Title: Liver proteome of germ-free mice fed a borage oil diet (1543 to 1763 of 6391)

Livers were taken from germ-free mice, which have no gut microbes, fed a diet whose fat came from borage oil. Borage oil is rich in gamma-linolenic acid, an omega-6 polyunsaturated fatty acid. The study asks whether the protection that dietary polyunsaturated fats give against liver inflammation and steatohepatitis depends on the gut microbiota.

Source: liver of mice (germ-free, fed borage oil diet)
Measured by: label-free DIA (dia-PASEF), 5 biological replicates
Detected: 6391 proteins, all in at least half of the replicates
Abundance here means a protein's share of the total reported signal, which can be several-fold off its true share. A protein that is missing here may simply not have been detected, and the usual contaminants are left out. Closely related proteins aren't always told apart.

rank	gene_name	description	abundance (ppm)
1543	Tgfbi	Transforming growth factor-beta-induced protein ig-h3	58
1544	Ptges2	Prostaglandin E synthase 2	58
1545	Mri1	Methylthioribose-1-phosphate isomerase	58
1546	Naa50	N-alpha-acetyltransferase 50	58
1547	Arhgdib	Rho GDP-dissociation inhibitor 2	58
1548	Hars1	Histidine--tRNA ligase, cytoplasmic	58
1549	Cnpy3	Protein canopy homolog 3	58
1550	Nsfl1c	NSFL1 cofactor p47	58
1551	Atl3	Atlastin-3	57
1552	Fhl1	Four and a half LIM domains protein 1	57
1553	Dlg1	Disks large homolog 1	57
1554	Atp1a1	Sodium/potassium-transporting ATPase subunit alpha-1	57
1555	Mapre1	Microtubule-associated protein RP/EB family member 1	57
1556	Metap1	Methionine aminopeptidase 1	57
1557	Cd36	Platelet glycoprotein 4	57
1558	Snx1	Sorting nexin-1	57
1559	Pla2g12b	Group XIIB secretory phospholipase A2-like protein	57
1560	Itih1	Inter-alpha-trypsin inhibitor heavy chain H1	57
1561	Ddah2	Putative hydrolase DDAH2	57
1562	Vat1	Synaptic vesicle membrane protein VAT-1 homolog	57
1563	Adss1	Adenylosuccinate synthetase isozyme 1	57
1564	Dync1li1	Cytoplasmic dynein 1 light intermediate chain 1	57
1565	Larp1	La-related protein 1	57
1566	Cyp2j5	Cytochrome P450 2J5	57
1567	Atp6v1e1	V-type proton ATPase subunit E 1	57
1568	Dcaf8	DDB1- and CUL4-associated factor 8	57
1569	Mylk	Myosin light chain kinase, smooth muscle	56
1570	Eif2b4	Translation initiation factor eIF2B subunit delta	56
1571	Adprs	ADP-ribosylhydrolase ARH3	56
1572	Usp4	Ubiquitin carboxyl-terminal hydrolase 4	56
1573	Numa1	Nuclear mitotic apparatus protein 1	56
1574	Itih4	Inter alpha-trypsin inhibitor, heavy chain 4	56
1575	Ambp	Protein AMBP	56
1576	Ezr	Ezrin	56
1577	Mlec	Malectin	56
1578	Coro1c	Coronin-1C	56
1579	Nans	N-acetylneuraminate-9-phosphate synthase	56
1580	Mrpl39	Large ribosomal subunit protein mL39	56
1581	Nme3	Nucleoside diphosphate kinase 3	56
1582	Gdi1	Rab GDP dissociation inhibitor alpha	56
1583	Tprkb	EKC/KEOPS complex subunit Tprkb	56
1584	Pfkl	ATP-dependent 6-phosphofructokinase, liver type	56
1585	Psmb10	Proteasome subunit beta type-10	56
1586	Acbd3	Golgi resident protein GCP60	56
1587	Snx12	Sorting nexin-12	56
1588	Skic8	Superkiller complex protein 8	55
1589	Ubxn1	UBX domain-containing protein 1	55
1590	Get3	ATPase GET3	55
1591	Gnb2	Guanine nucleotide-binding protein G(I)/G(S)/G(T) subunit beta-2	55
1592	Jup	Junction plakoglobin	55
1593	Cope	Coatomer subunit epsilon	55
1594	Mrps18a	Large ribosomal subunit protein mL66	55
1595	Selenof	Selenoprotein F	55
1596	Gnai2	Guanine nucleotide-binding protein G(i) subunit alpha-2	55
1597	Ahsa1	Activator of 90 kDa heat shock protein ATPase homolog 1	55
1598	Pitpnb	Phosphatidylinositol transfer protein beta isoform	55
1599	Parva	Alpha-parvin	55
1600	Mrpl4	Large ribosomal subunit protein uL4m	55
1601	Col1a2	Collagen alpha-2(I) chain	55
1602	Sdhc	Succinate dehydrogenase cytochrome b560 subunit, mitochondrial	55
1603	Arl3	ADP-ribosylation factor-like protein 3	55
1604	Casp9	Caspase-9	55
1605	Ptpa	Serine/threonine-protein phosphatase 2A activator	55
1606	Tpm4	Tropomyosin alpha-4 chain	54
1607	Actl6a	Actin-like protein 6A	54
1608	Abcf1	ATP-binding cassette sub-family F member 1	54
1609	Coro1a	Coronin-1A	54
1610	Mrpl38	Large ribosomal subunit protein mL38	54
1611	Copz1	Coatomer subunit zeta-1	54
1612	Oxsr1	Serine/threonine-protein kinase OSR1	54
1613	Vnn1	Pantetheinase	54
1614	Tmpo	Lamina-associated polypeptide 2, isoforms alpha/zeta	54
1615	Afmid	Kynurenine formamidase	54
1616	Mrpl15	Large ribosomal subunit protein uL15m	53
1617	Khdrbs1	KH domain-containing, RNA-binding, signal transduction-associated protein 1	53
1618	Npepl1	Probable aminopeptidase NPEPL1	53
1619	Srp19	Signal recognition particle 19 kDa protein	53
1620	Ggcx	Vitamin K-dependent gamma-carboxylase	53
1621	Hnrnph2	Heterogeneous nuclear ribonucleoprotein H2	53
1622	Acss2	Acetyl-coenzyme A synthetase, cytoplasmic	53
1623	Api5	Apoptosis inhibitor 5	53
1624	Tbcb	Tubulin-folding cofactor B	53
1625	Mrps7	Small ribosomal subunit protein uS7m	53
1626	Stxbp3	Syntaxin-binding protein 3	53
1627	Rps27	Small ribosomal subunit protein eS27	53
1628	Rab21	Ras-related protein Rab-21	53
1629	Cept1	Choline/ethanolaminephosphotransferase 1	53
1630	Ero1b	ERO1-like protein beta	53
1631	Slc4a4	Electrogenic sodium bicarbonate cotransporter 1	53
1632	Cops2	COP9 signalosome complex subunit 2	53
1633	Cul5	Cullin-5	53
1634	Iyd	Iodotyrosine deiodinase 1	52
1635	Gaa	Lysosomal alpha-glucosidase	52
1636	Lsm2	U6 snRNA-associated Sm-like protein LSm2	52
1637	Eif4b	Eukaryotic translation initiation factor 4B	52
1638	Serpina1d	Alpha-1-antitrypsin 1-4	52
1639	Pfkfb1	6-phosphofructo-2-kinase/fructose-2,6-bisphosphatase 1	52
1640	Luc7l2	Putative RNA-binding protein Luc7-like 2	52
1641	Slc25a22	Mitochondrial glutamate carrier 1	52
1642	Map2k2	Dual specificity mitogen-activated protein kinase kinase 2	52
1643	Prpf40a	Pre-mRNA-processing factor 40 homolog A	52
1644	Psmg1	Proteasome assembly chaperone 1	52
1645	Faah	Fatty-acid amide hydrolase 1	52
1646	Gfus	GDP-L-fucose synthase	52
1647	Flii	Protein flightless-1 homolog	52
1648	Thop1	Thimet oligopeptidase	52
1649	Csrp1	Cysteine and glycine-rich protein 1	52
1650	Pcyox1	Prenylcysteine oxidase 1	52
1651	Q9CYS6	Uncharacterized protein C2orf72 homolog	52
1652	Surf4	Surfeit locus protein 4	52
1653	Ddx21	Nucleolar RNA helicase 2	51
1654	Pym1	Partner of Y14 and mago	51
1655	Kif5b	Kinesin-1 heavy chain	51
1656	Top2b	DNA topoisomerase 2-beta	51
1657	Parp9	Protein mono-ADP-ribosyltransferase PARP9	51
1658	Rpl24	Large ribosomal subunit protein eL24	51
1659	Psmd5	26S proteasome non-ATPase regulatory subunit 5	51
1660	Akr1e2	1,5-anhydro-D-fructose reductase	51
1661	FAM120A	Constitutive coactivator of PPAR-gamma-like protein 1	51
1662	Aacs	Acetoacetyl-CoA synthetase	51
1663	Tomm70	Mitochondrial import receptor subunit TOM70	51
1664	Septin11	Septin-11	51
1665	Ndufb6	NADH dehydrogenase [ubiquinone] 1 beta subcomplex subunit 6	51
1666	Adsl	Adenylosuccinate lyase	51
1667	Ppp2ca	Serine/threonine-protein phosphatase 2A catalytic subunit alpha isoform	51
1668	Mrpl24	Large ribosomal subunit protein uL24m	50
1669	Rpe	Ribulose-phosphate 3-epimerase	50
1670	U2af2	Splicing factor U2AF 65 kDa subunit	50
1671	Prpsap2	Phosphoribosyl pyrophosphate synthase-associated protein 2	50
1672	Xrn2	5'-3' exoribonuclease 2	50
1673	Ogfr	Opioid growth factor receptor	50
1674	Mib1	E3 ubiquitin-protein ligase MIB1	50
1675	G6pc1	Glucose-6-phosphatase catalytic subunit 1	50
1676	Timm50	Mitochondrial import inner membrane translocase subunit TIM50	50
1677	Pals2	Protein PALS2	50
1678	Ctsl	Procathepsin L	50
1679	Retsat	All-trans-retinol 13,14-reductase	50
1680	Prorsd1	Prolyl-tRNA synthetase associated domain-containing protein 1	50
1681	Aspscr1	Tether containing UBX domain for GLUT4	50
1682	Hsd17b2	Estradiol 17-beta-dehydrogenase 2	50
1683	Sh3bgrl3	SH3 domain-binding glutamic acid-rich-like protein 3	50
1684	Abi1	Abl interactor 1	50
1685	Apoc3	Apolipoprotein C-III	50
1686	Uap1l1	UDP-N-acetylhexosamine pyrophosphorylase-like protein 1	50
1687	Zmpste24	CAAX prenyl protease 1 homolog	49
1688	Uchl3	Ubiquitin carboxyl-terminal hydrolase isozyme L3	49
1689	Cavin2	Caveolae-associated protein 2	49
1690	Letm1	Mitochondrial proton/calcium exchanger protein	49
1691	Tbca	Tubulin-specific chaperone A	49
1692	Asph	Aspartyl/asparaginyl beta-hydroxylase	49
1693	Mrpl30	Large ribosomal subunit protein uL30m	49
1694	Mrps31	Small ribosomal subunit protein mS31	49
1695	Hmgb2	High mobility group protein B2	49
1696	Mrps30	Large ribosomal subunit protein mL65	49
1697	Mrps26	Small ribosomal subunit protein mS26	49
1698	Hacd3	Very-long-chain (3R)-3-hydroxyacyl-CoA dehydratase 3	49
1699	Eps8l2	Epidermal growth factor receptor kinase substrate 8-like protein 2	49
1700	Nsun2	RNA cytosine C(5)-methyltransferase NSUN2	49
1701	Raver1	Ribonucleoprotein PTB-binding 1	48
1702	Trip12	E3 ubiquitin-protein ligase TRIP12	48
1703	Acot3	Acyl-coenzyme A thioesterase 3	48
1704	Vps35	Vacuolar protein sorting-associated protein 35	48
1705	Rab5b	Ras-related protein Rab-5B	48
1706	Myg1	MYG1 exonuclease	48
1707	Metap2	Methionine aminopeptidase 2	48
1708	Arl8b	ADP-ribosylation factor-like protein 8B	48
1709	Ddx42	ATP-dependent RNA helicase DDX42	48
1710	Casp7	Caspase-7	48
1711	Ppm1b	Protein phosphatase 1B	48
1712	Gsn	Gelsolin	48
1713	Eefsec	Selenocysteine-specific elongation factor	48
1714	Cops6	COP9 signalosome complex subunit 6	48
1715	Synj2bp	Synaptojanin-2-binding protein	48
1716	Arpc4	Actin-related protein 2/3 complex subunit 4	48
1717	Srsf4	Serine/arginine-rich splicing factor 4	48
1718	Hectd3	E3 ubiquitin-protein ligase HECTD3	48
1719	Psmb9	Proteasome subunit beta type-9	48
1720	Trim25	E3 ubiquitin/ISG15 ligase TRIM25	48
1721	Trim28	Transcription intermediary factor 1-beta	48
1722	Agfg1	Arf-GAP domain and FG repeat-containing protein 1	48
1723	Mcfd2	Multiple coagulation factor deficiency protein 2 homolog	48
1724	Sf3a3	Splicing factor 3A subunit 3	47
1725	Ap1g1	AP-1 complex subunit gamma-1	47
1726	Dtx3l	E3 ubiquitin-protein ligase DTX3L	47
1727	Them4	Acyl-coenzyme A thioesterase THEM4	47
1728	Apmap	Adipocyte plasma membrane-associated protein	47
1729	Ehd1	EH domain-containing protein 1	47
1730	Mrpl3	Large ribosomal subunit protein uL3m	47
1731	Cdo1	Cysteine dioxygenase type 1	47
1732	Tmed9	Transmembrane emp24 domain-containing protein 9	47
1733	Ppm1k	Protein phosphatase Mn(2+)-dependent 1K	47
1734	Fadd	FAS-associated death domain protein	47
1735	Dpp9	Dipeptidyl peptidase 9	47
1736	Bcl2l13	Bcl-2-like protein 13	47
1737	Pfdn5	Prefoldin subunit 5	47
1738	Upb1	Beta-ureidopropionase	47
1739	Septin10	Septin-10	47
1740	Eif1ax	Eukaryotic translation initiation factor 1A, X-chromosomal	46
1741	Eea1	Early endosome antigen 1	46
1742	Chchd2	Coiled-coil-helix-coiled-coil-helix domain-containing protein 2	46
1743	Ccs	Copper chaperone for superoxide dismutase	46
1744	S100a11	Protein S100-A11	46
1745	Pcbd2	Pterin-4-alpha-carbinolamine dehydratase 2	46
1746	Pfas	Phosphoribosylformylglycinamidine synthase	46
1747	Sco1	Protein SCO1 homolog, mitochondrial	46
1748	Tpr	Nucleoprotein TPR	46
1749	Akap1	A-kinase anchor protein 1, mitochondrial	46
1750	Usp47	Ubiquitin carboxyl-terminal hydrolase 47	46
1751	Mrc1	Macrophage mannose receptor 1	46
1752	Dennd4c	DENN domain-containing protein 4C	46
1753	Mindy1	Ubiquitin carboxyl-terminal hydrolase MINDY-1	46
1754	Atp6v1h	V-type proton ATPase subunit H	46
1755	Gfm2	Ribosome-releasing factor 2, mitochondrial	46
1756	Dsp	Desmoplakin	46
1757	Hspa4l	Heat shock 70 kDa protein 4L	45
1758	Cops7a	COP9 signalosome complex subunit 7a	45
1759	Sphk2	Sphingosine kinase 2	45
1760	Fubp1	Far upstream element-binding protein 1	45
1761	Npepps	Puromycin-sensitive aminopeptidase	45
1762	Cops8	COP9 signalosome complex subunit 8	45
1763	Cars1	Cysteine--tRNA ligase, cytoplasmic	45